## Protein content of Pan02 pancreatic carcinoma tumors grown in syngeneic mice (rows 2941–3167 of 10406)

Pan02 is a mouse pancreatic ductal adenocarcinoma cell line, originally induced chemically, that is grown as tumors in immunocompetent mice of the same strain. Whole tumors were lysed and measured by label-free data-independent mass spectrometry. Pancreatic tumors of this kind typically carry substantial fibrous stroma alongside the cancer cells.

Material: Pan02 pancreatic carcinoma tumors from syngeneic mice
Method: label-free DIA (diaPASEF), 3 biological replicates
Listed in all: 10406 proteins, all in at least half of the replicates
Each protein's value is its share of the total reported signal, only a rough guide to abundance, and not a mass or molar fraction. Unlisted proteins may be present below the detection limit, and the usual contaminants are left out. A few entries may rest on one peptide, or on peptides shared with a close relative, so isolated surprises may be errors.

| gene name | protein name | abundance (ppm) |
| --- | --- | --- |
| Akap8 | A-kinase anchor protein 8 | 39 |
| Mix23 | Protein MIX23 | 39 |
| Ssu72 | RNA polymerase II subunit A C-terminal domain phosphatase SSU72 | 39 |
| Mfsd5 | Molybdate-anion transporter | 39 |
| Dpf2 | Zinc finger protein ubi-d4 | 39 |
| Gphn | Gephyrin | 39 |
| Triobp | TRIO and F-actin-binding protein | 38 |
| Vps45 | Vacuolar protein sorting-associated protein 45 | 38 |
| Cmtr1 | Cap-specific mRNA (nucleoside-2'-O-)-methyltransferase 1 | 38 |
| Gopc | Golgi-associated PDZ and coiled-coil motif-containing protein | 38 |
| Mrpl28 | Large ribosomal subunit protein bL28m | 38 |
| Paox | Peroxisomal N(1)-acetyl-spermine/spermidine oxidase | 38 |
| Ndufa5 | NADH dehydrogenase [ubiquinone] 1 alpha subcomplex subunit 5 | 38 |
| Ltbp4 | Latent-transforming growth factor beta-binding protein 4 | 38 |
| Oga | Protein O-GlcNAcase | 38 |
| Enah | Protein enabled homolog | 38 |
| Tktl1 | Transketolase-like protein 1 | 38 |
| Dpm3 | Dolichol-phosphate mannosyltransferase subunit 3 | 38 |
| Mrps18b | Small ribosomal subunit protein mS40 | 38 |
| Smpd4 | Sphingomyelin phosphodiesterase 4 | 38 |
| Ddx50 | ATP-dependent RNA helicase DDX50 | 38 |
| Wbp2 | WW domain-binding protein 2 | 38 |
| Hs2st1 | Heparan sulfate 2-O-sulfotransferase 1 | 38 |
| Dock1 | Dedicator of cytokinesis protein 1 | 38 |
| Strn4 | Striatin-4 | 38 |
| Polr1c | DNA-directed RNA polymerases I and III subunit RPAC1 | 38 |
| Tradd | Tumor necrosis factor receptor type 1-associated DEATH domain protein | 38 |
| Ppp2r5c | Serine/threonine-protein phosphatase 2A 56 kDa regulatory subunit gamma isoform | 38 |
| Rrp12 | RRP12-like protein | 38 |
| Tmem65 | Transmembrane protein 65 | 38 |
| Zw10 | Centromere/kinetochore protein zw10 homolog | 38 |
| Wdr75 | WD repeat-containing protein 75 | 38 |
| Gtf2f2 | General transcription factor IIF subunit 2 | 38 |
| Hck | Tyrosine-protein kinase HCK | 38 |
| Ppp2r1b | Serine/threonine-protein phosphatase 2A 65 kDa regulatory subunit A beta isoform | 38 |
| Yipf4 | Protein YIPF4 | 38 |
| Dhx29 | ATP-dependent RNA helicase DHX29 | 38 |
| Pglyrp1 | Peptidoglycan recognition protein 1 | 38 |
| Wfs1 | Wolframin | 38 |
| Golga5 | Golgin subfamily A member 5 | 38 |
| Cul4b | Cullin-4B | 38 |
| Dok1 | Docking protein 1 | 38 |
| Hbb-b2 | Hemoglobin subunit beta-2 | 38 |
| Bcl2l13 | Bcl-2-like protein 13 | 38 |
| Matn2 | Matrilin-2 | 38 |
| Gaa | Lysosomal alpha-glucosidase | 38 |
| Scamp1 | Secretory carrier-associated membrane protein 1 | 38 |
| Strn | Striatin | 38 |
| Mrpl43 | Large ribosomal subunit protein mL43 | 38 |
| Crebbp | Histone lysine acetyltransferase CREBBP | 38 |
| Exoc3 | Exocyst complex component 3 | 38 |
| Selenos | Selenoprotein S | 38 |
| Gclm | Glutamate--cysteine ligase regulatory subunit | 38 |
| Bag1 | BAG family molecular chaperone regulator 1 | 38 |
| Card19 | Caspase recruitment domain-containing protein 19 | 38 |
| Tmem160 | Transmembrane protein 160 | 38 |
| Vps36 | Vacuolar protein-sorting-associated protein 36 | 38 |
| Rbm17 | Splicing factor 45 | 38 |
| Hat1 | Histone acetyltransferase type B catalytic subunit | 38 |
| Fto | Alpha-ketoglutarate-dependent dioxygenase FTO | 38 |
| Ccdc88a | Girdin | 38 |
| Ncf4 | Neutrophil cytosol factor 4 | 38 |
| Ppat | Amidophosphoribosyltransferase | 38 |
| Pawr | PRKC apoptosis WT1 regulator protein | 38 |
| Fzd7 | Frizzled-7 | 38 |
| Dync2i1 | Cytoplasmic dynein 2 intermediate chain 1 | 38 |
| Nrm | Nurim | 38 |
| Fntb | Protein farnesyltransferase subunit beta | 37 |
| Cd93 | Complement component C1q receptor | 37 |
| Src | Proto-oncogene tyrosine-protein kinase Src | 37 |
| Ranbp3 | Ran-binding protein 3 | 37 |
| Csf1r | Macrophage colony-stimulating factor 1 receptor | 37 |
| Acox1 | Peroxisomal acyl-coenzyme A oxidase 1 | 37 |
| Cystm1 | Cysteine-rich and transmembrane domain-containing protein 1 | 37 |
| Eppk1 | Epiplakin | 37 |
| Nup58 | Nucleoporin p58/p45 | 37 |
| Thtpa | Thiamine-triphosphatase | 37 |
| Snx18 | Sorting nexin-18 | 37 |
| Acp5 | Tartrate-resistant acid phosphatase type 5 | 37 |
| Prkra | Interferon-inducible double-stranded RNA-dependent protein kinase activator A | 37 |
| Crlf3 | Cytokine receptor-like factor 3 | 37 |
| Cenpa | Histone H3-like centromeric protein A | 37 |
| Trmt2a | tRNA (uracil-5-)-methyltransferase homolog A | 37 |
| Snx4 | Sorting nexin-4 | 37 |
| Ube2h | Ubiquitin-conjugating enzyme E2 H | 37 |
| Zfpl1 | Zinc finger protein-like 1 | 37 |
| Mecr | Enoyl-[acyl-carrier-protein] reductase, mitochondrial | 37 |
| Cask | Peripheral plasma membrane protein CASK | 37 |
| Smpd2 | Sphingomyelin phosphodiesterase 2 | 37 |
| Vmp1 | Vacuole membrane protein 1 | 37 |
| Lyrm2 | LYR motif-containing protein 2 | 37 |
| Kifc1 | Kinesin-like protein KIFC1 | 37 |
| Phc2 | Polyhomeotic-like protein 2 | 37 |
| Tmem176b | Transmembrane protein 176B | 37 |
| Ampd3 | AMP deaminase 3 | 37 |
| Cpsf7 | Cleavage and polyadenylation specificity factor subunit 7 | 37 |
| Prkab2 | 5'-AMP-activated protein kinase subunit beta-2 | 37 |
| Mrpl39 | Large ribosomal subunit protein mL39 | 37 |
| Tpbg | Trophoblast glycoprotein | 37 |
| Mrpl18 | Large ribosomal subunit protein uL18m | 37 |
| Kiaa2013 | Uncharacterized protein KIAA2013 | 37 |
| Col8a1 | Collagen alpha-1(VIII) chain | 37 |
| Txnrd2 | Thioredoxin reductase 2, mitochondrial | 37 |
| Pla2g15 | Lysosomal phospholipase A and acyltransferase | 37 |
| Polr2e | DNA-directed RNA polymerases I, II, and III subunit RPABC1 | 37 |
| Gtf2a1 | Transcription initiation factor IIA subunit 1 | 37 |
| Trim16 | Tripartite motif-containing protein 16 | 37 |
| Sumf2 | Inactive C-alpha-formylglycine-generating enzyme 2 | 37 |
| Ubxn7 | UBX domain-containing protein 7 | 37 |
| Usp19 | Ubiquitin carboxyl-terminal hydrolase 19 | 36 |
| Stx4 | Syntaxin-4 | 36 |
| Mrpl24 | Large ribosomal subunit protein uL24m | 36 |
| Gimap4 | GTPase IMAP family member 4 | 36 |
| Mtnd4 | NADH-ubiquinone oxidoreductase chain 4 | 36 |
| Tsfm | Elongation factor Ts, mitochondrial | 36 |
| Baiap2 | BAR/IMD domain-containing adapter protein 2 | 36 |
| Dnase1l1 | Deoxyribonuclease-1-like 1 | 36 |
| Tubg1 | Tubulin gamma-1 chain | 36 |
| Erbin | Erbin | 36 |
| Ctc1 | CST complex subunit CTC1 | 36 |
| Aamdc | Mth938 domain-containing protein | 36 |
| Actr10 | Actin-related protein 10 | 36 |
| Cluh | Clustered mitochondria protein homolog | 36 |
| Abcd3 | ATP-binding cassette sub-family D member 3 | 36 |
| Zcchc8 | Zinc finger CCHC domain-containing protein 8 | 36 |
| Cmtm3 | CKLF-like MARVEL transmembrane domain-containing protein 3 | 36 |
| Vps16 | Vacuolar protein sorting-associated protein 16 homolog | 36 |
| Ssbp1 | Single-stranded DNA-binding protein, mitochondrial | 36 |
| Ppp4r3a | Serine/threonine-protein phosphatase 4 regulatory subunit 3A | 36 |
| Fads1 | Acyl-CoA (8-3)-desaturase | 36 |
| Prpsap1 | Phosphoribosyl pyrophosphate synthase-associated protein 1 | 36 |
| Timm13 | Mitochondrial import inner membrane translocase subunit Tim13 | 36 |
| Cacna1s | Voltage-dependent L-type calcium channel subunit alpha-1S | 36 |
| Abcc3 | ATP-binding cassette sub-family C member 3 | 36 |
| Sin3a | Paired amphipathic helix protein Sin3a | 36 |
| Acot13 | Acyl-coenzyme A thioesterase 13 | 36 |
| Amfr | E3 ubiquitin-protein ligase AMFR | 36 |
| Snx7 | Sorting nexin-7 | 36 |
| Cog5 | Conserved oligomeric Golgi complex subunit 5 | 36 |
| Cops7b | COP9 signalosome complex subunit 7b | 36 |
| Mpc1 | Mitochondrial pyruvate carrier 1 | 36 |
| Ube2e3 | Ubiquitin-conjugating enzyme E2 E3 | 36 |
| Ano10 | Anoctamin-10 | 36 |
| Nipsnap1 | Protein NipSnap homolog 1 | 36 |
| Frmd8 | FERM domain-containing protein 8 | 36 |
| Msi2 | RNA-binding protein Musashi homolog 2 | 36 |
| Ctcf | Transcriptional repressor CTCF | 36 |
| Pno1 | RNA-binding protein PNO1 | 36 |
| Prpf3 | U4/U6 small nuclear ribonucleoprotein Prp3 | 36 |
| Sbf1 | Myotubularin-related protein 5 | 36 |
| Ext2 | Exostosin-2 | 36 |
| Osbpl8 | Oxysterol-binding protein-related protein 8 | 36 |
| Parn | Poly(A)-specific ribonuclease PARN | 36 |
| Irf2bp1 | Interferon regulatory factor 2-binding protein 1 | 36 |
| Mmp9 | Matrix metalloproteinase-9 | 36 |
| Pstpip1 | Proline-serine-threonine phosphatase-interacting protein 1 | 36 |
| Anapc1 | Anaphase-promoting complex subunit 1 | 36 |
| Wdr12 | Ribosome biogenesis protein WDR12 | 36 |
| Aldh1l2 | Mitochondrial 10-formyltetrahydrofolate dehydrogenase | 36 |
| Ppif | Peptidyl-prolyl cis-trans isomerase F, mitochondrial | 36 |
| RtcA | RNA 3'-terminal phosphate cyclase | 36 |
| Axl | Tyrosine-protein kinase receptor UFO | 36 |
| Nfs1 | Cysteine desulfurase | 36 |
| Plpp3 | Phospholipid phosphatase 3 | 36 |
| Dhodh | Dihydroorotate dehydrogenase (quinone), mitochondrial | 36 |
| Otulinl | Inactive ubiquitin thioesterase OTULINL | 36 |
| Msra | Mitochondrial peptide methionine sulfoxide reductase | 36 |
| Sart1 | U4/U6.U5 tri-snRNP-associated protein 1 | 36 |
| Cul4a | Cullin-4A | 35 |
| Rpa3 | Replication protein A 14 kDa subunit | 35 |
| Pex11b | Peroxisomal membrane protein 11B | 35 |
| Ubxn4 | UBX domain-containing protein 4 | 35 |
| Bag3 | BAG family molecular chaperone regulator 3 | 35 |
| Npm3 | Nucleoplasmin-3 | 35 |
| Mical1 | [F-actin]-monooxygenase MICAL1 | 35 |
| Rbm10 | RNA-binding protein 10 | 35 |
| Plrg1 | Pleiotropic regulator 1 | 35 |
| Ppp4r1 | Serine/threonine-protein phosphatase 4 regulatory subunit 1 | 35 |
| Mre11 | Double-strand break repair protein MRE11 | 35 |
| Pxn | Paxillin | 35 |
| Srrm1 | Serine/arginine repetitive matrix protein 1 | 35 |
| Hsd17b7 | 3-keto-steroid reductase/17-beta-hydroxysteroid dehydrogenase 7 | 35 |
| Iqgap2 | Ras GTPase-activating-like protein IQGAP2 | 35 |
| Lmbrd1 | Lysosomal cobalamin transport escort protein LMBD1 | 35 |
| Eif4g3 | Eukaryotic translation initiation factor 4 gamma 3 | 35 |
| Sec24a | Protein transport protein Sec24A | 35 |
| Pi4k2a | Phosphatidylinositol 4-kinase type 2-alpha | 35 |
| Ube2d1 | Ubiquitin-conjugating enzyme E2 D1 | 35 |
| Nfkb1 | Nuclear factor NF-kappa-B p105 subunit | 35 |
| Zc3hc1 | Zinc finger C3HC-type protein 1 | 35 |
| Sp110 | Sp110 nuclear body protein | 35 |
| Slc27a1 | Long-chain fatty acid transport protein 1 | 35 |
| Pltp | Phospholipid transfer protein | 35 |
| Rpl7l1 | Large ribosomal subunit protein uL30-like 1 | 35 |
| Tmx2 | Thioredoxin-related transmembrane protein 2 | 35 |
| Commd8 | COMM domain-containing protein 8 | 35 |
| Cog7 | Conserved oligomeric Golgi complex subunit 7 | 35 |
| Papss2 | Bifunctional 3'-phosphoadenosine 5'-phosphosulfate synthase 2 | 35 |
| Rp2 | Protein XRP2 | 35 |
| Utp18 | U3 small nucleolar RNA-associated protein 18 homolog | 35 |
| Alg12 | Dol-P-Man:Man(7)GlcNAc(2)-PP-Dol alpha-1,6-mannosyltransferase | 35 |
| Anapc5 | Anaphase-promoting complex subunit 5 | 35 |
| Fmr1 | Fragile X messenger ribonucleoprotein 1 | 35 |
| Rhoq | Rho-related GTP-binding protein RhoQ | 35 |
| Cd82 | CD82 antigen | 35 |
| Syap1 | Synapse-associated protein 1 | 35 |
| Sdf2 | Stromal cell-derived factor 2 | 35 |
| Mrps18a | Large ribosomal subunit protein mL66 | 35 |
| Rnf121 | E3 ubiquitin ligase Rnf121 | 35 |
| Vps26c | Vacuolar protein sorting-associated protein 26C | 35 |
| Limd2 | LIM domain-containing protein 2 | 35 |
| Fxyd1 | Phospholemman | 35 |
| Fmo1 | Flavin-containing monooxygenase 1 | 35 |
| Cmas | N-acylneuraminate cytidylyltransferase | 35 |
| P2rx7 | P2X purinoceptor 7 | 35 |
| Txlna | Alpha-taxilin | 35 |
| Chmp1b2 | Charged multivesicular body protein 1B2 | 35 |
| Ints11 | Integrator complex subunit 11 | 35 |
| Msh6 | DNA mismatch repair protein Msh6 | 35 |
| Ctdnep1 | CTD nuclear envelope phosphatase 1 | 35 |
| Itgb3 | Integrin beta-3 | 35 |
| Trappc1 | Trafficking protein particle complex subunit 1 | 35 |
| Pip4k2c | Phosphatidylinositol 5-phosphate 4-kinase type-2 gamma | 35 |
| Eml4 | Echinoderm microtubule-associated protein-like 4 | 35 |
| Pggt1b | Geranylgeranyl transferase type-1 subunit beta | 35 |
| Nck2 | Cytoplasmic protein NCK2 | 35 |
| Gtf2b | Transcription initiation factor IIB | 35 |